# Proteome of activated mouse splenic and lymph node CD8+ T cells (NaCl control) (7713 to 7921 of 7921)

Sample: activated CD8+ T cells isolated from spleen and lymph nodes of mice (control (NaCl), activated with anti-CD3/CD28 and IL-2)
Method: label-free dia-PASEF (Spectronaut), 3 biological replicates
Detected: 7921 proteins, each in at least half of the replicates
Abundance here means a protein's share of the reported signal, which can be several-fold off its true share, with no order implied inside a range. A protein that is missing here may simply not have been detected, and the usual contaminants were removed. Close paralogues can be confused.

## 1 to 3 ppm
2310009B15Rik (RIKEN cDNA 2310009B15 gene) [D3Z1T2]; Aamdc (Mth938 domain-containing protein) [Q8R0P4]; Abhd18 (Protein ABHD18) [Q8C1A9]; Acbd7 (Acyl-CoA-binding domain-containing protein 7) [Q9D258]; Acp2 (Lysosomal acid phosphatase) [P24638]; Actmap (Actin maturation protease) [J3QPC3]; Adam9 (Disintegrin and metalloproteinase domain-containing protein 9) [Q61072]; Alg11 (GDP-Man:Man(3)GlcNAc(2)-PP-Dol alpha-1,2-mannosyltransferase) [Q3TZM9]; Alpk2 (Alpha-protein kinase 2) [Q91ZB0]; Amer1 (APC membrane recruitment protein 1) [Q7TS75]; Armcx4 (Armadillo repeat-containing, X-linked 4) [E9PWM3]; Asap2 (Arf-GAP with SH3 domain, ANK repeat and PH domain-containing protein 2) [Q7SIG6]; Atg14 (Beclin 1-associated autophagy-related key regulator) [Q8CDJ3]; B3galnt2 (UDP-GalNAc:beta-1,3-N-acetylgalactosaminyltransferase 2) [Q8BG28]; Baz2b (Bromodomain adjacent to zinc finger domain protein 2B) [A2AUY4]; Bend4 (BEN domain-containing protein 4) [P86174]; Bltp2 (Bridge-like lipid transfer protein family member 2) [Q5SYL3]; Brpf3 (Bromodomain and PHD finger-containing protein 3) [B2KF05].
Btbd8 (BTB/POZ domain-containing protein 8) [D3YUB6]; Calcrl (Calcitonin gene-related peptide type 1 receptor) [Q9R1W5]; Cbs (Cystathionine beta-synthase) [Q91WT9]; Ccdc91 (Coiled-coil domain-containing protein 91) [Q9D8L5]; Cdk19 (Cyclin-dependent kinase 19) [Q8BWD8]; Cenpn (Centromere protein N) [Q9CZW2]; Cep164 (Centrosomal protein of 164 kDa) [Q5DU05]; Cep89 (Centrosomal protein of 89 kDa) [Q9CZX2]; Chd6 (Chromodomain-helicase-DNA-binding protein 6) [A3KFM7]; Chic2 (Cysteine-rich hydrophobic domain-containing protein 2) [Q9D9G3]; Chpf2 (Hexosyltransferase) [Q3UU43]; Cpa3 (Mast cell carboxypeptidase A) [P15089]; Cracr2a (EF-hand calcium-binding domain-containing protein 4B) [Q3UP38]; Crat (Carnitine O-acetyltransferase) [P47934]; Dip2a (Disco-interacting protein 2 homolog A) [Q8BWT5]; Dnajc14 (DnaJ homolog subfamily C member 14) [Q921R4]; Dync2li1 (Cytoplasmic dynein 2 light intermediate chain 1) [Q8K0T2]; Dynlt2b (Dynein light chain Tctex-type protein 2B) [Q9CQ66].
Dynlt3 (Dynein light chain Tctex-type 3) [P56387]; Edem1 (ER degradation-enhancing alpha-mannosidase-like protein 1) [Q925U4]; Edem2 (ER degradation-enhancing alpha-mannosidase-like protein 2) [Q8BJT9]; Ehbp1 (EH domain-binding protein 1) [Q69ZW3]; Elovl6 (Very long chain fatty acid elongase 6) [Q920L5]; Emilin1 (EMILIN-1) [Q99K41]; Enc1 (Ectoderm-neural cortex protein 1) [O35709]; Entpd7 (Ectonucleoside triphosphate diphosphohydrolase 7) [Q3TCT4]; Eppk1 (Epiplakin) [Q8R0W0]; Extl2 (Exostosin-like 2) [Q9ES89]; Fan1 (Fanconi-associated nuclease 1) [Q69ZT1]; Fancm (Fanconi anemia group M protein homolog) [Q8BGE5]; Fbln1 (Fibulin-1) [Q08879]; Fbxw7 (F-box/WD repeat-containing protein 7) [Q8VBV4]; Foxred2 (FAD-dependent oxidoreductase domain-containing protein 2) [Q3USW5]; Fyco1 (FYVE and coiled-coil domain-containing protein 1) [Q8VDC1]; Gk5 (Glycerol kinase 5) [Q8BX05]; Gm15446 (Predicted gene 15446) [D3Z5Y8].
Gpr107 (Protein GPR107) [Q8BUV8]; Gprasp1 (G-protein coupled receptor-associated sorting protein 1) [Q5U4C1]; Gprasp2 (G-protein coupled receptor-associated sorting protein 2) [Q8BUY8]; Gprasp3 (G protein-coupled receptor associated sorting protein 3) [Q6PB60]; Hace1 (E3 ubiquitin-protein ligase HACE1) [Q3U0D9]; Hacl1 (2-hydroxyacyl-CoA lyase 1) [Q9QXE0]; Hck (Tyrosine-protein kinase HCK) [P08103]; Hdac5 (Histone deacetylase 5) [Q9Z2V6]; Herc3 (Hect domain and RLD 3) [A6H6S0]; Hps4 (BLOC-3 complex member HPS4) [Q99KG7]; Id2 (DNA-binding protein inhibitor ID-2) [P41136]; Ids (Iduronate 2-sulfatase) [Q08890]; Ift46 (Intraflagellar transport protein 46 homolog) [Q9DB07]; Igfbp4 (Insulin-like growth factor-binding protein 4) [Q8BSM9]; Il12rb2 (Interleukin-12 receptor subunit beta-2) [P97378]; Itgb3 (Integrin beta-3) [O54890]; Kiz (Centrosomal protein kizuna) [Q3UXL4]; Kmt2e (Inactive histone-lysine N-methyltransferase 2E) [Q3UG20].
Kmt5b (Histone-lysine N-methyltransferase KMT5B) [Q3U8K7]; Ltb (Lymphotoxin-beta) [P41155]; Mapkbp1 (Mitogen-activated protein kinase-binding protein 1) [Q6NS57]; Mark4 (MAP/microtubule affinity-regulating kinase 4) [Q8CIP4]; Mast2 (Non-specific serine/threonine protein kinase) [E9Q1Q1]; Mcam (Cell surface glycoprotein MUC18) [Q8R2Y2]; Med13l (Mediator of RNA polymerase II transcription subunit 13-like) [Q6JPI3]; Mex3a (Mex3 RNA-binding family member A) [G3UYU0]; Miga2 (Mitoguardin 2) [Q8BK03]; Mmachc (Cyanocobalamin reductase / alkylcobalamin dealkylase) [Q9CZD0]; Mocs1 (Molybdenum cofactor biosynthesis protein 1) [Q5RKZ7]; Mt3 (Metallothionein-3) [P28184]; Myo9a (Unconventional myosin-IXa) [Q8C170]; N4bp3 (NEDD4-binding protein 3) [Q8C7U1]; Nbeal1 (Neurobeachin-like 1) [E9PYP2]; Ncoa4 (Nuclear receptor coactivator 4) [Q5U4H9]; Nes (Nestin) [Q6P5H2]; Neurl3 (E3 ubiquitin-protein ligase NEURL3) [Q8CJC5].
Nrip1 (Nuclear receptor-interacting protein 1) [Q8CBD1]; Nudt22 (Uridine diphosphate glucose pyrophosphatase NUDT22) [Q9DD16]; Oas1a (2'-5'-oligoadenylate synthase 1A) [P11928]; Otud3 (OTU domain-containing protein 3) [B1AZ99]; P2rx4 (P2X purinoceptor 4) [Q9JJX6]; Pacsin3 (Protein kinase C and casein kinase II substrate protein 3) [Q99JB8]; Palm (Paralemmin-1) [Q9Z0P4]; Papss2 (Bifunctional 3'-phosphoadenosine 5'-phosphosulfate synthase 2) [O88428]; Pard6g (Partitioning defective 6 homolog gamma) [Q9JK84]; Parp12 (Protein mono-ADP-ribosyltransferase PARP12) [Q8BZ20]; Phf11b (PHD finger protein 11B) [B4XVQ1]; Phldb1 (Pleckstrin homology-like domain family B member 1) [Q6PDH0]; Phyh (Phytanoyl-CoA dioxygenase, peroxisomal) [O35386]; Pik3cb (Phosphatidylinositol 4,5-bisphosphate 3-kinase catalytic subunit beta isoform) [Q8BTI9]; Plek2 (Pleckstrin-2) [Q9WV52]; Plekha7 (Pleckstrin homology domain-containing family A member 7) [Q3UIL6]; Plekhg2 (Pleckstrin homology domain-containing family G member 2) [Q6KAU7]; Poglut3 (Protein O-glucosyltransferase 3) [G5E897].
Polq (DNA polymerase theta) [Q8CGS6]; Ppip5k1 (Inositol hexakisphosphate and diphosphoinositol-pentakisphosphate kinase 1) [A2ARP1]; Ppp2r3d (Serine/threonine-protein phosphatase 2A regulatory subunit B'' subunit delta) [Q9Z176]; Proser3 (Proline and serine-rich protein 3) [Q7TSA6]; Ptgs1 (Prostaglandin G/H synthase 1) [P22437]; Rab11fip3 (Rab11 family-interacting protein 3) [Q8CHD8]; Rad54b (DNA repair and recombination protein RAD54B) [Q6PFE3]; Rasgrp1 (RAS guanyl-releasing protein 1) [Q9Z1S3]; Rbl2 (Retinoblastoma-like protein 2) [Q64700]; Rcan1 (Calcipressin-1) [Q9JHG6]; Rcor2 (REST corepressor 2) [Q8C796]; Rdh12 (Retinol dehydrogenase 12) [Q8BYK4]; Relt (Tumor necrosis factor receptor superfamily member 19L) [Q8BX43]; Repin1 (DNA-binding protein REPIN1) [Q5U4E2]; Rnf141 (RING finger protein 141) [Q99MB7]; Rpgr (X-linked retinitis pigmentosa GTPase regulator) [Q9R0X5]; Rspry1 (RING finger and SPRY domain-containing protein 1) [Q8BVR6]; Sall2 (Sal-like protein 2) [A0A2I3BQV4].
Sema4a (Semaphorin-4A) [Q62178]; Serpine1 (Serine or cysteine peptidase inhibitor clade E member 1) [G5E899]; Serpini1 (Neuroserpin) [O35684]; Sgsm3 (Small G protein signaling modulator 3) [Q8VCZ6]; Shtn1 (Shootin-1) [Q8K2Q9]; Slc25a33 (Solute carrier family 25 member 33) [Q3TZX3]; Slc25a42 (Mitochondrial coenzyme A transporter SLC25A42) [Q8R0Y8]; Slc27a1 (Long-chain fatty acid transport protein 1) [Q60714]; Slc29a3 (Equilibrative nucleoside transporter 3) [Q99P65]; Slc37a1 (Glucose-6-phosphate exchanger SLC37A1) [Q8R070]; Slc9a3r2 (Na(+)/H(+) exchange regulatory cofactor NHE-RF) [A0A0R4IZX2]; Smug1 (Single-strand selective monofunctional uracil DNA glycosylase) [Q6P5C5]; Snx8 (Sorting nexin-8) [Q8CFD4]; Socs1 (Suppressor of cytokine signaling 1) [O35716]; Socs6 (Suppressor of cytokine signaling 6) [Q9JLY0]; Sorbs3 (Vinexin) [Q9R1Z8]; Spata2 (Spermatogenesis-associated protein 2) [Q8K004]; Sppl2a (Signal peptide peptidase-like 2A) [Q9JJF9].
Srr (Serine racemase) [Q9QZX7]; Stk40 (Serine/threonine-protein kinase 40) [Q7TNL3]; Syde2 (Synapse defective 1, Rho GTPase, homolog 2 (C. elegans)) [A0A0G2JEY9]; Syk (Tyrosine-protein kinase SYK) [P48025]; Tbkbp1 (TANK-binding kinase 1-binding protein 1) [A2A9T0]; Thbs1 (Thrombospondin-1) [P35441]; Themis2 (Protein THEMIS2) [Q91YX0]; Tinagl1 (Tubulointerstitial nephritis antigen-like) [Q99JR5]; Tjp3 (Uncharacterized protein) [Q3UZ47]; Tmem181a (Transmembrane protein 181A) [A0A338P7C9]; Tmem201 (Transmembrane protein 201) [A2A8U2]; Tmem63a (Mechanosensitive cation channel TMEM63A) [Q91YT8]; Tnfrsf14 (Tumor necrosis factor receptor superfamily member 14) [A0A1W2P7D5]; Tnfsf9 (Tumor necrosis factor ligand superfamily member 9) [P41274]; Tnks (Poly [ADP-ribose] polymerase tankyrase-1) [Q6PFX9]; Trim16 (Tripartite motif-containing protein 16) [Q5SVT2]; Trim36 (E3 ubiquitin-protein ligase Trim36) [Q80WG7]; Tulp4 (Tubby-related protein 4) [Q9JIL5].
Txndc11 (Thioredoxin domain-containing protein 11) [Q8K2W3]; Unc93b1 (Protein unc-93 homolog B1) [Q8VCW4]; Usp31 (Ubiquitin-specific peptidase 31) [E9Q6Y8]; Zbtb10 (Zinc finger and BTB domain-containing 10) [E9Q8X5]; Zbtb17 (Zinc finger and BTB domain-containing protein 17) [Q60821]; Zdhhc8 (Palmitoyltransferase ZDHHC8) [Q5Y5T5]; Zfp141 (Zinc finger protein 141) [G3UY09]; Zfp362 (Zinc finger protein 362) [B1ASA5]; Zfp472 (KRAB box containing zinc finger protein) [A4D996]; Znf18 (Zinc finger protein 18) [Q810A1]; Znf513 (Zinc finger protein 513) [Q6PD29]; Znf526 (Zinc finger protein 526) [Q8BI66]; Znf703 (Zinc finger protein 703) [P0CL69]; Zranb1 (Ubiquitin thioesterase Zranb1) [Q7M760]; Zswim1 (Zinc finger SWIM domain-containing protein 1) [Q9CWV7].

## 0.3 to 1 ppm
5031439G07Rik (RIKEN cDNA 5031439G07 gene) [B1APX2]; Apba3 (Amyloid-beta A4 precursor protein-binding family A member 3) [O88888]; Ccsap (Centriole, cilia and spindle-associated protein) [Q8QZT2]; Col6a2 (Collagen alpha-2(VI) chain) [Q02788]; Dsp (Desmoplakin) [E9Q557]; Epcam (Epithelial cell adhesion molecule) [Q99JW5]; Ermard (DUF4209 domain-containing protein) [B9EKF9]; Fastk (Fas-activated serine/threonine kinase) [Q9JIX9]; Fgd2 (FYVE, RhoGEF and PH domain-containing protein 2) [Q8BY35]; Fry (Protein furry homolog) [E9Q8I9]; Gas2l3 (GAS2-like protein 3) [Q3UWW6]; Gpc1 (Glypican-1) [Q9QZF2]; Grn (Progranulin) [P28798]; Itga4 (Integrin alpha-4) [Q00651]; Kctd2 (BTB/POZ domain-containing protein KCTD2) [A2A9V9]; Lama5 (Laminin subunit alpha-5) [Q61001]; Mr1 (Major histocompatibility complex class I-related protein 1) [Q8HWB0]; Napepld (N-acyl-phosphatidylethanolamine-hydrolyzing phospholipase D) [Q8BH82].
Ociad2 (OCIA domain-containing protein 2) [Q9D8W7]; OTTMUSPWKG00059400 (Schlafen family member 3, isoform 2) [A0A1G5SJF9]; Pim3 (Serine/threonine-protein kinase pim-3) [P58750]; Ppp2r3a (3222402P14Rik protein) [B2RXC8]; Prickle3 (Prickle planar cell polarity protein 3) [Q80VL3]; Rsph3a/Rsph3b (Radial spoke head protein 3 homolog A) [Q3UFY4]; Rwdd2a (RWD domain-containing protein 2A) [Q9D9S3]; Sec14l2 (SEC14-like protein 2) [Q99J08]; Snx14 (Sorting nexin-14) [Q8BHY8]; Tnfrsf26 (Tumor necrosis factor receptor superfamily member 26) [P83626]; Znf367 (Zinc finger protein 367) [Q0VDT2].

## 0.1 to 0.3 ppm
Cd80 (T-lymphocyte activation antigen CD80) [Q00609]; Spire1 (Protein spire homolog 1) [A0A5H1ZRL1]; Stx2 (Syntaxin-2) [Q00262].